**Danio rerio cai (Protein disulfide-isomerase A4)**

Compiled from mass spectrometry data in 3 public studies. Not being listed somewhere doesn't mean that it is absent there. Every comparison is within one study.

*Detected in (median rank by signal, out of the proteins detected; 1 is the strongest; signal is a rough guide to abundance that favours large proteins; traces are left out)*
- liver [no. 180 of 5200 (1 study)]
- embryo [no. 240 of 7700 (1 study)]
- larva [no. 430 of 6000 (1 study)]